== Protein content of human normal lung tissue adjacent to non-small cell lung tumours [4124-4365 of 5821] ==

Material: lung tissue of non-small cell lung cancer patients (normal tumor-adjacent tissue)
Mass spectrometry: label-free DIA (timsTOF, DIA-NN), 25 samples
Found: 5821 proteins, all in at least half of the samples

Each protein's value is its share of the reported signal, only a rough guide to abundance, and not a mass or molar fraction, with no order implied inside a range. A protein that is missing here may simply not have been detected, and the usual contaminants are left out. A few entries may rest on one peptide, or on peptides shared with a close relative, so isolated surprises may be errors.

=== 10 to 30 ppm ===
ABCC1 (Multidrug resistance-associated protein 1) [P33527]; ABCC3/ABCC1 (ATP-binding cassette sub-family C member 3) [O15438]; ABCD1 (ATP-binding cassette sub-family D member 1) [P33897]; ACTN2 (Alpha-actinin-2) [P35609]; AGPAT5 (1-acyl-sn-glycerol-3-phosphate acyltransferase epsilon) [Q9NUQ2]; ALOX15 (Polyunsaturated fatty acid lipoxygenase ALOX15) [P16050]; ANKMY2 (Ankyrin repeat and MYND domain-containing protein 2) [Q8IV38]; ANTXR1 (Anthrax toxin receptor 1) [Q9H6X2]; AP1G2 (AP-1 complex subunit gamma-like 2) [O75843]; AP1M2 (AP-1 complex subunit mu-2) [Q9Y6Q5]; AP2S1 (AP-2 complex subunit sigma) [P53680]; APAF1 (Apoptotic protease-activating factor 1) [O14727]; ARHGAP35 (Rho GTPase-activating protein 35) [Q9NRY4]; ARHGEF10 (Rho guanine nucleotide exchange factor 10) [O15013]; ARHGEF18 (Rho guanine nucleotide exchange factor 18) [Q6ZSZ5]; ARL6IP4 (ADP-ribosylation factor-like protein 6-interacting protein 4) [Q66PJ3]; ARR3 (Arrestin-C) [P36575]; ASH2L (Set1/Ash2 histone methyltransferase complex subunit ASH2) [Q9UBL3]; ATG5 (Autophagy protein 5) [Q9H1Y0]; ATP2C1 (Calcium-transporting ATPase type 2C member 1) [P98194]; B4GALT1 (Beta-1,4-galactosyltransferase 1) [P15291]; BID (BH3-interacting domain death agonist) [P55957]; BIN2 (Bridging integrator 2) [Q9UBW5]; BRD3 (Bromodomain-containing protein 3) [Q15059]; C12orf57 (Protein C10) [Q99622].
CADPS2 (Calcium-dependent secretion activator 2) [Q86UW7]; CARMIL1 (F-actin-uncapping protein LRRC16A) [Q5VZK9]; CASP8 (Caspase-8) [Q14790]; CBL/CBLB (E3 ubiquitin-protein ligase CBL) [P22681]; CC2D1B (Coiled-coil and C2 domain-containing protein 1B) [Q5T0F9]; CCDC134 (Coiled-coil domain-containing protein 134) [Q9H6E4]; CD38 (ADP-ribosyl cyclase/cyclic ADP-ribose hydrolase 1) [P28907]; CDC73 (Parafibromin) [Q6P1J9]; CDK4 (Cyclin-dependent kinase 4) [P11802]; CDKN1B (Cyclin-dependent kinase inhibitor 1B) [P46527]; CFHR1/CFHR5 (Complement factor H-related protein 1) [Q03591]; CLASP1 (CLIP-associating protein 1) [Q7Z460]; CNEP1R1 (Nuclear envelope phosphatase-regulatory subunit 1) [Q8N9A8]; COG2 (Conserved oligomeric Golgi complex subunit 2) [Q14746]; COL5A1 (Collagen alpha-1(V) chain) [P20908]; CRELD2 (Protein disulfide isomerase CRELD2) [Q6UXH1]; CRNKL1 (Crooked neck-like protein 1) [Q9BZJ0]; CSNK1D (Casein kinase I isoform delta) [P48730]; CTR9 (RNA polymerase-associated protein CTR9 homolog) [Q6PD62]; CXorf38 (Uncharacterized protein CXorf38) [Q8TB03]; DCTN6 (Dynactin subunit 6) [O00399]; DDA1 (DET1- and DDB1-associated protein 1) [Q9BW61]; DEF6 (Differentially expressed in FDCP 6 homolog) [Q9H4E7]; DHTKD1 (2-oxoadipate dehydrogenase complex component E1) [Q96HY7]; DHX38 (Pre-mRNA-splicing factor ATP-dependent RNA helicase PRP16) [Q92620].
DIDO1 (Death-inducer obliterator 1) [Q9BTC0]; DIS3L2 (DIS3-like exonuclease 2) [Q8IYB7]; DNPH1 (5-hydroxymethyl-dUMP N-hydrolase) [O43598]; EHBP1L1 (EH domain-binding protein 1-like protein 1) [Q8N3D4]; EMC4 (ER membrane protein complex subunit 4) [Q5J8M3]; EPM2AIP1 (EPM2A-interacting protein 1) [Q7L775]; EXD2 (Exonuclease 3'-5' domain-containing protein 2) [Q9NVH0]; EXOSC10 (Exosome complex component 10) [Q01780]; EXOSC8 (Exosome complex component RRP43) [Q96B26]; FAM50A (Protein FAM50A) [Q14320]; FGD5 (FYVE, RhoGEF and PH domain-containing protein 5) [Q6ZNL6]; FHIP2A (FHF complex subunit HOOK interacting protein 2A) [Q5W0V3]; FIBP (Acidic fibroblast growth factor intracellular-binding protein) [O43427]; FLAD1 (FAD synthase) [Q8NFF5]; FMO4/FMO3 (Dimethylaniline monooxygenase [N-oxide-forming] 4) [P31512]; FMO5 (Flavin-containing monooxygenase 5) [P49326]; FXN (Frataxin, mitochondrial) [Q16595]; GAS7 (Growth arrest-specific protein 7) [O60861]; GATM (Glycine amidinotransferase, mitochondrial) [P50440]; GDAP1 (Ganglioside-induced differentiation-associated protein 1) [Q8TB36]; GGPS1 (Geranylgeranyl pyrophosphate synthase) [O95749]; GID8 (Glucose-induced degradation protein 8 homolog) [Q9NWU2]; GJA1 (Gap junction alpha-1 protein) [P17302]; GNPAT (Dihydroxyacetone phosphate acyltransferase) [O15228]; GOLGA5 (Golgin subfamily A member 5) [Q8TBA6].
GOLPH3L (Golgi phosphoprotein 3-like) [Q9H4A5]; GOPC (Golgi-associated PDZ and coiled-coil motif-containing protein) [Q9HD26]; GSPT2 (Eukaryotic peptide chain release factor GTP-binding subunit ERF3B) [Q8IYD1]; GTF2B (Transcription initiation factor IIB) [Q00403]; GZMA (Granzyme A) [P12544]; HAAO (3-hydroxyanthranilate 3,4-dioxygenase) [P46952]; HEATR1 (HEAT repeat-containing protein 1) [Q9H583]; HERC4 (Probable E3 ubiquitin-protein ligase HERC4) [Q5GLZ8]; HSPA13 (Heat shock 70 kDa protein 13) [P48723]; IDUA (Alpha-L-iduronidase) [P35475]; IGBP1 (Immunoglobulin-binding protein 1) [P78318]; IGF2BP3/IGF2BP1/IGF2BP2 (Insulin-like growth factor 2 mRNA-binding protein 3) [O00425]; IGLV3-25 (Immunoglobulin lambda variable 3-25) [P01717]; INSR (Insulin receptor) [P06213]; INTS3 (Integrator complex subunit 3) [Q68E01]; IPO4 (Importin-4) [Q8TEX9]; IVNS1ABP (Influenza virus NS1A-binding protein) [Q9Y6Y0]; KHDRBS3 (KH domain-containing, RNA-binding, signal transduction-associated protein 3) [O75525]; KIT (Mast/stem cell growth factor receptor Kit) [P10721]; KYNU (Kynureninase) [Q16719]; LAMC3 (Laminin subunit gamma-3) [Q9Y6N6]; LANCL2 (LanC-like protein 2) [Q9NS86]; LAS1L (Ribosomal biogenesis protein LAS1L) [Q9Y4W2]; LSM12 (Protein LSM12) [Q3MHD2]; MAD1L1 (Mitotic spindle assembly checkpoint protein MAD1) [Q9Y6D9].
MANBA (Beta-mannosidase) [O00462]; MAP1A (Microtubule-associated protein 1A) [P78559]; MAP7D1 (MAP7 domain-containing protein 1) [Q3KQU3]; MAPK8/MAPK9/MAPK10 (Mitogen-activated protein kinase 8) [P45983]; MAPKAPK2 (MAP kinase-activated protein kinase 2) [P49137]; MAX (Protein max) [P61244]; MCM2 (DNA replication licensing factor MCM2) [P49736]; MCM5 (DNA replication licensing factor MCM5) [P33992]; MCM7 (DNA replication licensing factor MCM7) [P33993]; METTL16 (RNA N(6)-adenosine-methyltransferase METTL16) [Q86W50]; MICU1 (Calcium uptake protein 1, mitochondrial) [Q9BPX6]; MIOS (GATOR2 complex protein MIOS) [Q9NXC5]; MIPEP (Mitochondrial intermediate peptidase) [Q99797]; MOSPD2 (Motile sperm domain-containing protein 2) [Q8NHP6]; MOV10 (Helicase MOV-10) [Q9HCE1]; MPZL1 (Myelin protein zero-like protein 1) [O95297]; MRPL15 (Large ribosomal subunit protein uL15m) [Q9P015]; MRPL53 (Large ribosomal subunit protein mL53) [Q96EL3]; MRPS18A (Large ribosomal subunit protein mL66) [Q9NVS2]; MRPS28 (Small ribosomal subunit protein bS1m) [Q9Y2Q9]; MRPS5 (Small ribosomal subunit protein uS5m) [P82675]; MRRF (Ribosome-recycling factor, mitochondrial) [Q96E11]; MT-CYB (Cytochrome b) [P00156]; MT-ND4 (NADH-ubiquinone oxidoreductase chain 4) [P03905]; MTA1 (Metastasis-associated protein MTA1) [Q13330].
MTMR6 (Phosphatidylinositol-3,5-bisphosphate 3-phosphatase MTMR6) [Q9Y217]; MVK (Mevalonate kinase) [Q03426]; MX2 (Interferon-induced GTP-binding protein Mx2) [P20592]; MYEF2 (Myelin expression factor 2) [Q9P2K5]; NAA16/NAA15 (N-alpha-acetyltransferase 16, NatA auxiliary subunit) [Q6N069]; NAA25 (N-alpha-acetyltransferase 25, NatB auxiliary subunit) [Q14CX7]; NAGLU (Alpha-N-acetylglucosaminidase) [P54802]; NGLY1 (Peptide-N(4)-(N-acetyl-beta-glucosaminyl)asparagine amidase) [Q96IV0]; NR3C1 (Glucocorticoid receptor) [P04150]; NRF1 (Nuclear respiratory factor 1) [Q16656]; NUDT9 (ADP-ribose pyrophosphatase, mitochondrial) [Q9BW91]; NUMBL (Numb-like protein) [Q9Y6R0]; NUP37 (Nucleoporin Nup37) [Q8NFH4]; OCRL (Inositol polyphosphate 5-phosphatase OCRL) [Q01968]; OVCA2 (Esterase OVCA2) [Q8WZ82]; PAAF1 (Proteasomal ATPase-associated factor 1) [Q9BRP4]; PAF1 (RNA polymerase II-associated factor 1 homolog) [Q8N7H5]; PARP10 (Protein mono-ADP-ribosyltransferase PARP10) [Q53GL7]; PCYOX1L (Prenylcysteine oxidase 1-like) [Q8NBM8]; PDXP (Chronophin) [Q96GD0]; PDZD11 (PDZ domain-containing protein 11) [Q5EBL8]; PEX3 (Peroxisomal biogenesis factor 3) [P56589]; PIK3R4 (Phosphoinositide 3-kinase regulatory subunit 4) [Q99570]; PKLR (Pyruvate kinase PKLR) [P30613]; PLAC9 (Placenta-specific protein 9) [Q5JTB6].
PLEKHA5 (Pleckstrin homology domain-containing family A member 5) [Q9HAU0]; PLXNC1 (Plexin-C1) [O60486]; POLDIP3 (Polymerase delta-interacting protein 3) [Q9BY77]; PPAT (Amidophosphoribosyltransferase) [Q06203]; PPIL4 (Peptidyl-prolyl cis-trans isomerase-like 4) [Q8WUA2]; PPP1R13L (RelA-associated inhibitor) [Q8WUF5]; PPP1R8 (Nuclear inhibitor of protein phosphatase 1) [Q12972]; PPP6R2 (Serine/threonine-protein phosphatase 6 regulatory subunit 2) [O75170]; PPP6R3 (Serine/threonine-protein phosphatase 6 regulatory subunit 3) [Q5H9R7]; PRKAA2/PRKAA1 (5'-AMP-activated protein kinase catalytic subunit alpha-2) [P54646]; PSPH (Phosphoserine phosphatase) [P78330]; PTPN12 (Tyrosine-protein phosphatase non-receptor type 12) [Q05209]; PTPRM/PTPRK (Receptor-type tyrosine-protein phosphatase mu) [P28827]; PUM1 (Pumilio homolog 1) [Q14671]; PVR (Poliovirus receptor) [P15151]; PWP2 (Periodic tryptophan protein 2 homolog) [Q15269]; QTRT1 (Queuine tRNA-ribosyltransferase catalytic subunit 1) [Q9BXR0]; RAB3GAP1 (Rab3 GTPase-activating protein catalytic subunit) [Q15042]; RBM26 (RNA-binding protein 26) [Q5T8P6]; RBM4 (RNA-binding protein 4) [Q9BWF3]; RBM5 (RNA-binding protein 5) [P52756]; RFC5 (Replication factor C subunit 5) [P40937]; RING1/RNF2 (E3 ubiquitin-protein ligase RING1) [Q06587]; RNASEH2C (Ribonuclease H2 subunit C) [Q8TDP1]; RPAP3 (RNA polymerase II-associated protein 3) [Q9H6T3].
SCARB1 (Scavenger receptor class B member 1) [Q8WTV0]; SCLY (Selenocysteine lyase) [Q96I15]; SELP (P-selectin) [P16109]; SERINC1 (Serine incorporator 1) [Q9NRX5]; SETD3 (Actin-histidine N-methyltransferase) [Q86TU7]; SHANK3 (SH3 and multiple ankyrin repeat domains protein 3) [Q9BYB0]; SIRT2 (NAD-dependent protein deacetylase sirtuin-2) [Q8IXJ6]; SLC2A3 (Solute carrier family 2, facilitated glucose transporter member 3) [P11169]; SLC35F6 (Solute carrier family 35 member F6) [Q8N357]; SLC39A11 (Zinc transporter ZIP11) [Q8N1S5]; SLC41A3 (Solute carrier family 41 member 3) [Q96GZ6]; SMARCA4 (SWI/SNF-related matrix-associated actin-dependent regulator of chromatin subfamily A member 4) [P51532]; SMARCD3/SMARCD2 (SWI/SNF-related matrix-associated actin-dependent regulator of chromatin subfamily D member 3) [Q6STE5]; SMPD4 (Sphingomyelin phosphodiesterase 4) [Q9NXE4]; SPAG7 (Sperm-associated antigen 7) [O75391]; SPTLC2 (Serine palmitoyltransferase 2) [O15270]; SRGAP2 (SLIT-ROBO Rho GTPase-activating protein 2) [O75044]; SRP19 (Signal recognition particle 19 kDa protein) [P09132]; SRPK2 (SRSF protein kinase 2) [P78362]; SSU72 (RNA polymerase II subunit A C-terminal domain phosphatase SSU72) [Q9NP77]; STRN4 (Striatin-4) [Q9NRL3]; STX18 (Syntaxin-18) [Q9P2W9]; SYNE3 (Nesprin-3) [Q6ZMZ3]; SYT15 (Synaptotagmin-15) [Q9BQS2]; SYTL1 (Synaptotagmin-like protein 1) [Q8IYJ3].
TACC2 (Transforming acidic coiled-coil-containing protein 2) [O95359]; TARS2 (Threonine--tRNA ligase, mitochondrial) [Q9BW92]; TBC1D5 (TBC1 domain family member 5) [Q92609]; TBCE (Tubulin-specific chaperone E) [Q15813]; TBK1 (Serine/threonine-protein kinase TBK1) [Q9UHD2]; TCEAL3 (Transcription elongation factor A protein-like 3) [Q969E4]; TERF2IP (Telomeric repeat-binding factor 2-interacting protein 1) [Q9NYB0]; TFIP11 (Tuftelin-interacting protein 11) [Q9UBB9]; TGFB1 (Transforming growth factor beta-1 proprotein) [P01137]; THOC6 (THO complex subunit 6) [Q86W42]; TIMM23/TIMM23B (Mitochondrial import inner membrane translocase subunit Tim23) [O14925]; TIMM8A (Mitochondrial import inner membrane translocase subunit Tim8 A) [O60220]; TJP3 (Tight junction protein ZO-3) [O95049]; TLE3 (Transducin-like enhancer protein 3) [Q04726]; TM7SF2 (Delta(14)-sterol reductase TM7SF2) [O76062]; TMED8 (Protein TMED8) [Q6PL24]; TMEM120A (Transmembrane protein 120A) [Q9BXJ8]; TMEM192 (Transmembrane protein 192) [Q8IY95]; TOMM34 (Mitochondrial import receptor subunit TOM34) [Q15785]; TP53BP1 (TP53-binding protein 1) [Q12888]; TPRKB (EKC/KEOPS complex subunit TPRKB) [Q9Y3C4]; TRAF2 (TNF receptor-associated factor 2) [Q12933]; TSPAN14 (Tetraspanin-14) [Q8NG11]; UBQLN2 (Ubiquilin-2) [Q9UHD9]; UPF2 (Regulator of nonsense transcripts 2) [Q9HAU5].
USE1 (Vesicle transport protein USE1) [Q9NZ43]; USP10 (Ubiquitin carboxyl-terminal hydrolase 10) [Q14694]; VPS37B (Vacuolar protein sorting-associated protein 37B) [Q9H9H4]; VSIG4 (V-set and immunoglobulin domain-containing protein 4) [Q9Y279]; WASHC2A/WASHC2C (WASH complex subunit 2A) [Q641Q2]; WBP11 (WW domain-binding protein 11) [Q9Y2W2]; WDR12 (Ribosome biogenesis protein WDR12) [Q9GZL7]; XAB2 (Pre-mRNA-splicing factor SYF1) [Q9HCS7]; XPO4 (Exportin-4) [Q9C0E2]; XRN1 (5'-3' exoribonuclease 1) [Q8IZH2]; YME1L1 (ATP-dependent zinc metalloprotease YME1L1) [Q96TA2]; ZC3H14 (Zinc finger CCCH domain-containing protein 14) [Q6PJT7]; ZNF326 (DBIRD complex subunit ZNF326) [Q5BKZ1]; ZNF638 (Zinc finger protein 638) [Q14966]; ZRANB2 (Zinc finger Ran-binding domain-containing protein 2) [O95218].

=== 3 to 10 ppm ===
MRPL27 (Large ribosomal subunit protein bL27m) [Q9P0M9]; PTPRJ (Receptor-type tyrosine-protein phosphatase eta) [Q12913].